# Centrosomal protein 192 (CEP192), Sus scrofa

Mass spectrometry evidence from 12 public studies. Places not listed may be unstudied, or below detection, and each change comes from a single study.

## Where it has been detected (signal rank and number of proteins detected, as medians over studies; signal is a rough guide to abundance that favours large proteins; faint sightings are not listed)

• proximal colon [rank 1300 of 3500 (1 study)]
• granulosa cells [rank 1400 of 3100 (1 study)]
• pancreas [rank 2100 of 6500 (2 studies, 1100 to 3100)]
• duodenum [rank 1700 of 3500 (1 study)]
• distal colon [rank 1600 of 3200 (1 study)]
• endometrium [rank 2300 of 5100 (1 study)]
• skeletal muscle [rank 1800 of 3000 (1 study)]
• lung [rank 2200 of 4200 (2 studies, 1000 to 3400)]
• pancreatic ductal organoids [rank 3300 of 8300 (1 study)]
• anterior pituitary cells [rank 3000 of 6400 (1 study)]
• lung [rank 2500 of 4600 (1 study)]
• liver [rank 3100 of 5600 (1 study)]